Whole-cell proteome of Acinetobacter baumannii AB5075 lacking the periplasmic chaperones SurA, Skp and DegP compared with wild type [1-229 of 458]

SurA, Skp and DegP are periplasmic chaperones (DegP is also a protease) that escort outer membrane beta-barrel proteins from the inner membrane translocon to the BAM insertion machinery. In E. coli and several other Gram-negative bacteria, loss of SurA alone badly damages the outer membrane, yet A. baumannii AB5075 tolerates deletion of all three. Whole-cell lysates of the triple deletion strain and the wild type, both grown overnight in LB at room temperature in the opaque phase, were compared by label-free mass spectrometry.

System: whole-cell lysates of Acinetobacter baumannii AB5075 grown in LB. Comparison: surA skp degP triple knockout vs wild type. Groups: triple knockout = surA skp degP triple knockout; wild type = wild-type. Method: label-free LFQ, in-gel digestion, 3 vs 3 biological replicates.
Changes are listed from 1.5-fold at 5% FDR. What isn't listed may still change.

Of 1812 proteins compared, 167 were higher and 291 lower in “triple knockout” than in “wild type”.

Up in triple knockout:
ABUW_0607 Acid shock protein	5.4-fold, 3/3 agree
ycaC_3 Hydrolase	4.4-fold, 3/3 agree
ABUW_3316 Endoribonuclease L-PSP	4.4-fold, 3/3 agree
dmlR_3 HTH-type transcriptional regulator DmlR	4.2-fold, 3/3 agree
recA Protein RecA	2.9-fold, 3/3 agree
fhuE_1 FhuE receptor	2.7-fold, 3/3 agree
galE_2 UDP-glucose 4-epimerase	2.4-fold, 3/3 agree
mtnN 5-methylthioadenosine nucleosidase	2.4-fold, 3/3 agree
ABUW_0356 Uncharacterized protein	2.4-fold, 3/3 agree
ABUW_3730 Lipoprotein	2.3-fold, 3/3 agree
pqqE PqqA peptide cyclase	2.2-fold, 3/3 agree
ABUW_2163 DUF2797 domain-containing protein	2.2-fold, 3/3 agree
pqqB Coenzyme PQQ synthesis protein B	2.2-fold, 3/3 agree
macA Efflux transporter, RND family, MFP subunit	2.2-fold, 3/3 agree
yrfG GMP/IMP nucleotidase YrfG	2.2-fold, 3/3 agree
dacD Beta-lactamase enzyme family protein	2.2-fold, 3/3 agree
pqqC Pyrroloquinoline-quinone synthase	2.1-fold, 3/3 agree
ABUW_2787 Aldehyde dehydrogenase (NADP(+))	2.1-fold, 3/3 agree
yddE_2 Phenazine biosynthesis protein PhzF family	2.1-fold, 3/3 agree
hslR Heat shock protein 15	2-fold, 3/3 agree
gdhB1 Quinoprotein glucose dehydrogenase	2-fold, 3/3 agree
sndH2 L-sorbosone dehydrogenase	2-fold, 3/3 agree
dxr 1-deoxy-D-xylulose 5-phosphate reductoisomerase	2-fold, 3/3 agree
ABUW_1960 Uncharacterized protein	2-fold, 3/3 agree
mbtK Acetyltransferase	2-fold, 3/3 agree
ABUW_1562 Luciferase family monooxygenase	2-fold, 3/3 agree
gidA tRNA uridine 5-carboxymethylaminomethyl modification enzyme MnmG	1.9-fold, 3/3 agree
A7M79_08395 Tetratricopeptide repeat protein	1.9-fold, 3/3 agree
folB 7,8-dihydroneopterin aldolase	1.9-fold, 3/3 agree
ktrA K+ uptake system component	1.8-fold, 3/3 agree
pepN Aminopeptidase N	1.8-fold, 3/3 agree
pdhR_1 FadR family transcriptional regulator	1.8-fold, 3/3 agree
thiM Hydroxyethylthiazole kinase	1.8-fold, 3/3 agree
arsR Biofilm growth-associated repressor	1.8-fold, 3/3 agree
htpG Chaperone protein HtpG	1.8-fold, 3/3 agree
ABUW_1943 Nicotinamide phosphoribosyltransferase	1.8-fold, 3/3 agree
purF Amidophosphoribosyltransferase	1.8-fold, 3/3 agree
mrcB Penicillin-binding protein 1B	1.8-fold, 3/3 agree
kdgK 2-dehydro-3-deoxygluconokinase	1.8-fold, 3/3 agree
tolQ Tol-Pal system protein TolQ	1.8-fold, 3/3 agree
ispD 2-C-methyl-D-erythritol 4-phosphate cytidylyltransferase	1.8-fold, 3/3 agree
A7M90_15195 Uncharacterized protein	1.8-fold, 3/3 agree
rimO Ribosomal protein S12 methylthiotransferase RimO	1.8-fold, 3/3 agree
uppS Ditrans,polycis-undecaprenyl-diphosphate synthase ((2E,6E)-farnesyl-diphosphate specific)	1.7-fold, 3/3 agree
prs2 Ribose-phosphate pyrophosphokinase	1.7-fold, 3/3 agree
pyrG CTP synthase	1.7-fold, 3/3 agree
fruB Multiphosphoryl transfer protein	1.7-fold, 3/3 agree
pyrH Uridylate kinase	1.7-fold, 3/3 agree
clpS ATP-dependent Clp protease adapter protein ClpS	1.7-fold, 3/3 agree
adeA Multidrug efflux RND transporter periplasmic adaptor subunit AdeA	1.7-fold, 3/3 agree
tolA Cell envelope integrity protein TolA	1.7-fold, 3/3 agree
csy2 CRISPR-associated protein Csy2	1.7-fold, 3/3 agree
adeC Multidrug efflux RND transporter outer membrane channel subunit AdeC	1.7-fold, 3/3 agree
fumC Fumarate hydratase class II	1.7-fold, 3/3 agree
ABUW_2637 Peptidase_M15_3 domain-containing protein	1.7-fold, 3/3 agree
ald1 Acetaldehyde dehydrogenase 2	1.7-fold, 3/3 agree
pfkB Phosphofructokinase	1.7-fold, 3/3 agree

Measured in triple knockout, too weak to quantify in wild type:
ABUW_2034 Uncharacterized protein	3/3 replicates
ABUW_1997 Uncharacterized protein	3/3 replicates
A7M79_12375 17 kDa surface antigen family protein	3/3 replicates
sdhD Succinate dehydrogenase hydrophobic membrane anchor subunit	3/3 replicates
A7M90_03805 Glycine zipper 2TM domain protein	3/3 replicates
fhuE_2 FhuE receptor	3/3 replicates
acoC Dihydrolipoamide acetyltransferase component of pyruvate dehydrogenase complex	3/3 replicates
iaaH Indoleacetamide hydrolase	3/3 replicates
gcvH Glycine cleavage system H protein	3/3 replicates
ABUW_3851 Putative signal peptide-containing protein	3/3 replicates
A7M79_10535 DUF2237 domain-containing protein	3/3 replicates
A7M79_11210 Signal peptide	3/3 replicates
bioH Alpha/beta fold hydrolase	3/3 replicates
ABUW_2172 Histidine acid phosphatase family protein	3/3 replicates
ABUW_3318 Uncharacterized protein	3/3 replicates
A7M79_17500 Signal peptide	3/3 replicates
ABUW_1987 Uncharacterized protein	3/3 replicates
A7M79_15235 Putative ddrR	3/3 replicates
hmrR_3 HTH-type transcriptional regulator HmrR	3/3 replicates
thiC Phosphomethylpyrimidine synthase	3/3 replicates
A7M79_14680 PadR family transcriptional regulator	3/3 replicates
ABUW_1754 Acetyltransferase (GNAT) family protein	3/3 replicates
A7M79_06440 Cobalamin biosynthesis protein	3/3 replicates
A7M79_19460 DNA-binding transcriptional repressor AcrR	3/3 replicates
A7M90_09925 Acyl-ACP thioesterase	3/3 replicates
pcaF1 3-oxoadipyl-CoA thiolase	3/3 replicates
glxR_1 2-hydroxy-3-oxopropionate reductase	3/3 replicates
A7M79_18705 Uncharacterized protein	3/3 replicates
tauD Alpha-ketoglutarate-dependent taurine dioxygenase	3/3 replicates
dmlR_12 HTH-type transcriptional regulator DmlR	3/3 replicates
ABUW_3387 Leucine carboxyl methyltransferase	3/3 replicates
ABUW_2117 HTH hxlR-type domain-containing protein	3/3 replicates
ABUW_1298 DUF6651 domain-containing protein	3/3 replicates
recX Regulatory protein RecX	3/3 replicates
ABUW_2886 Uncharacterized protein	3/3 replicates
yybR_2 HxlR family transcriptional regulator	3/3 replicates
ABUW_1628 TFIIB-type zinc ribbon-containing protein	3/3 replicates
ABUW_1316 Putative peptidase	3/3 replicates
adeN HTH-type transcriptional repressor ComR	3/3 replicates
hemK Release factor glutamine methyltransferase	3/3 replicates
iucC_1 Aerobactin synthase	3/3 replicates
mnmC tRNA 5-methylaminomethyl-2-thiouridine biosynthesis bifunctional protein MnmC	3/3 replicates
moaE Molybdenum cofactor biosynthesis protein MoaE	3/3 replicates
rlpA Endolytic peptidoglycan transglycosylase RlpA	3/3 replicates
pgeF Polyphenol oxidase	3/3 replicates
icmF Type VI secretion protein IcmF	3/3 replicates
A7M90_18990 DOMON-like domain-containing protein	3/3 replicates
tsaA Putative methyltransferase, YaeB/AF_0241 family	3/3 replicates
pcaD1 3-oxoadipate enol-lactonase	3/3 replicates
ABUW_1852 Histidine phosphatase family protein	3/3 replicates
qseC_2 GHKL domain-containing protein	3/3 replicates
tssA TssA type VI secretion system protein	3/3 replicates
epd Glyceraldehyde-3-phosphate dehydrogenase	3/3 replicates
phnX Phosphonoacetaldehyde hydrolase	3/3 replicates
ABUW_3291 Acyl-CoA synthase	3/3 replicates
ABUW_0460 Uncharacterized protein	3/3 replicates
mrkD_2 Fimbria adhesin protein	3/3 replicates

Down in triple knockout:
fimA Fimbrial protein	40-fold, 3/3 agree
ABUW_2842 Chemotaxis protein	26-fold, 3/3 agree
pilT Twitching mobility protein	18-fold, 3/3 agree
A7M79_11475 DUF1852 domain-containing protein	11-fold, 2/2 agree
xecA1 2-hydroxypropyl-CoM lyase	8.9-fold, 3/3 agree
hcp Hcp family protein	8.4-fold, 3/3 agree
feaB_2 Aldehyde dehydrogenase	7.8-fold, 3/3 agree
ABUW_1632 Fimbria/pilus periplasmic chaperone	7.8-fold, 3/3 agree
A7M79_18785 Putative biofilm synthesis protein	7-fold, 3/3 agree
ABUW_2458 Indolepyruvate ferredoxin oxidoreductase	6.9-fold, 3/3 agree
ABUW_0514 Lipoprotein	5.5-fold, 3/3 agree
A7M79_17995 Selenocysteine synthase	5.4-fold, 3/3 agree
ABUW_2440 Surface antigen	5.3-fold, 3/3 agree
A7M79_17800 4-oxalocrotonate tautomerase	5.2-fold, 3/3 agree
ABUW_2673 Uncharacterized protein	5-fold, 2/2 agree
ABUW_0534 LemA family	4.9-fold, 3/3 agree
ABUW_2679 DUF4142 domain-containing protein	4.6-fold, 3/3 agree
ABUW_4086 IS30-like element ISAba125 family transposase	4.5-fold, 3/3 agree
A7M79_18945 Lipoprotein	4.5-fold, 2/2 agree
ytnP Metal-dependent hydrolase of the beta-lactamase superfamily	4.3-fold, 3/3 agree
pepN_2 Aminopeptidase	4.3-fold, 3/3 agree
A7M79_06665 Bacteriohemerythrin	4.1-fold, 3/3 agree
gabT 4-aminobutyrate aminotransferase PuuE	4-fold, 3/3 agree
lpxD UDP-3-O-acylglucosamine N-acyltransferase	3.6-fold, 3/3 agree
A7M79_14385 DNA-binding protein	3.5-fold, 3/3 agree
A7M79_13625 Uncharacterized protein	3.3-fold, 3/3 agree
ydaD General stress protein 39	3.2-fold, 3/3 agree
yngG_2 Hydroxymethylglutaryl-CoA lyase	3.1-fold, 3/3 agree
ligE_1 Beta-etherase	3.1-fold, 3/3 agree
ABUW_0055 Glucose sorbosone dehydrogenase	3-fold, 3/3 agree
ABUW_1314 DUF4468 domain-containing protein	3-fold, 3/3 agree
ABUW_2434 Uncharacterized protein	2.9-fold, 3/3 agree
ABUW_2594 Glutathione-dependent formaldehyde dehydrogenase	2.9-fold, 3/3 agree
ABUW_0826 DcaP-like protein	2.9-fold, 3/3 agree
ABUW_0104 Alpha/beta fold hydrolase	2.9-fold, 3/3 agree
ABUW_2145 Uncharacterized protein	2.8-fold, 3/3 agree
ydeN Putative hydrolase YdeN	2.8-fold, 3/3 agree
linC 2,5-dichloro-2,5-cyclohexadiene-1,4-diol dehydrogenase	2.8-fold, 3/3 agree
A7M79_15775 Uncharacterized protein	2.8-fold, 3/3 agree
nhaX Universal stress protein	2.7-fold, 3/3 agree
ABUW_0263 Uncharacterized protein	2.7-fold, 3/3 agree
glnH_2 ABC transporter glutamine-binding protein GlnH	2.6-fold, 3/3 agree
fahA Fumarylacetoacetase	2.6-fold, 3/3 agree
pliG DNA breaking-rejoining protein	2.6-fold, 3/3 agree
ABUW_1120 BapA prefix-like domain-containing protein	2.5-fold, 3/3 agree
pilH PilH	2.5-fold, 3/3 agree
katE Catalase	2.5-fold, 3/3 agree
ABUW_1994 Uncharacterized protein	2.5-fold, 3/3 agree
ABUW_2433 KGG domain-containing protein	2.5-fold, 3/3 agree
bvgS HAMP domain-containing histidine kinase	2.4-fold, 3/3 agree
A7M90_15715 Uncharacterized protein	2.4-fold, 3/3 agree
ABUW_2678 17 kDa surface antigen	2.4-fold, 3/3 agree
metY Aminotransferase class I/II-fold pyridoxal phosphate-dependent enzyme	2.4-fold, 3/3 agree
ABUW_0088 Response receiver domain-containing protein	2.4-fold, 3/3 agree
mro Aldose 1-epimerase	2.4-fold, 3/3 agree
ABUW_0554 Uncharacterized protein	2.3-fold, 3/3 agree
ABUW_0118 Lipoprotein	2.3-fold, 3/3 agree

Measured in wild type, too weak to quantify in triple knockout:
surA Chaperone SurA	3/3 replicates
skp OmpH family outer membrane protein	3/3 replicates
mucD_1 Periplasmic serine endoprotease DegP-like	3/3 replicates
ABUW_0916 Biofilm-associated protein	3/3 replicates
comQ Fimbrial assembly protein PilQ	3/3 replicates
secE Protein translocase subunit SecE	3/3 replicates
ABUW_3453 FimV domain-containing protein	3/3 replicates
ABUW_3722 LysM domain/BON superfamily protein	3/3 replicates
A7M90_06705 Uncharacterized protein	3/3 replicates
comO Pilus assembly protein, PilO	3/3 replicates
htrE_3 Outer membrane usher protein HtrE	3/3 replicates
yhaI_1 DUF805 domain-containing protein	3/3 replicates
ABUW_0885 Biofilm-associated protein	3/3 replicates
comL Pilus assembly protein PilP	3/3 replicates
ABUW_0160 Flavoprotein	3/3 replicates
phoP Alkaline phosphatase synthesis transcriptional regulatory protein PhoP	3/3 replicates
ABUW_1769 PEGA domain-containing protein	3/3 replicates
pilB Type IV-A pilus assembly ATPase PilB	3/3 replicates
ABUW_0709 DUF1176 domain-containing protein	3/3 replicates
ABUW_2448 TMF family protein	3/3 replicates
ABUW_0797 Lipoprotein, putative	3/3 replicates
yxeP_1 Amidohydrolase	3/3 replicates
pilL Chemotaxis protein CheA	3/3 replicates
ABUW_1634 SCPU domain-containing protein	3/3 replicates
A7M79_16630 Uncharacterized protein	3/3 replicates
ABUW_2598 Uncharacterized protein	3/3 replicates
pilY Pilus assembly protein tip-associated adhesin PilY1	3/3 replicates
A7M79_09155 PaaI family thioesterase	3/3 replicates
A7M79_13775 Acetyltransferase, gnat family	3/3 replicates
A7M90_17005 Activator of HSP90 ATPase	3/3 replicates
secY Protein translocase subunit SecY	3/3 replicates
A7M79_15185 Uncharacterized protein	3/3 replicates
pilU PilT/PilU family type 4a pilus ATPase	3/3 replicates
csuAB Csu fimbrial major subunit CsuAB	3/3 replicates
bauA Ferric acinetobactin receptor	3/3 replicates
ABUW_1637 3-ketoacyl-(Acyl-carrier-protein) reductase	3/3 replicates
ABUW_2664 DUF2213 domain-containing protein	3/3 replicates
A7M79_09905 Uncharacterized protein	3/3 replicates
ABUW_3337 Prohead core protein	3/3 replicates
lgt Phosphatidylglycerol--prolipoprotein diacylglyceryl transferase	3/3 replicates
paaG 1,2-epoxyphenylacetyl-CoA isomerase	3/3 replicates
mmgC_7 Acyl-CoA dehydrogenase	3/3 replicates
ABUW_3571 Lipoprotein, putative	3/3 replicates
fadE Acyl-CoA dehydrogenase	3/3 replicates
comN Fimbrial assembly protein (PilN)	3/3 replicates
ABUW_1759 Extracellular serine protease	3/3 replicates
gltP Probable proton/glutamate-aspartate symporter	3/3 replicates
A7M79_12505 Signal peptide-containing protein	3/3 replicates
ABUW_0123 Esterase	3/3 replicates
alsT Alanine:cation symporter family protein	3/3 replicates
racX Aspartate racemase	3/3 replicates
A7M79_03570 Competence protein A	3/3 replicates
sstT Serine/threonine transporter SstT	3/3 replicates
pxpA 5-oxoprolinase subunit A	3/3 replicates
pilI CheW-like domain protein	3/3 replicates
nuoN NADH-quinone oxidoreductase subunit N	3/3 replicates
pitA Phosphate transporter	3/3 replicates
ABUW_2817 Rhs element Vgr protein, putative	3/3 replicates

Many pilus and fimbrial proteins drop sharply in the mutant or are not detected, including FimA, the twitching motility ATPase PilT, PilQ, PilO, a fimbrial usher and a fimbrial chaperone; the acinetobactin receptor BauA and the translocon subunit SecE are also not detected. Rising proteins include the siderophore receptor FhuE, the PQQ biosynthesis enzymes PqqB, PqqC and PqqE, and RecA. The mutant is a single engineered strain that also carries a few additional point mutations, so some differences, such as the aminoglycoside phosphotransferase APH(3')-VI not being detected, may reflect its own genetic history rather than chaperone loss.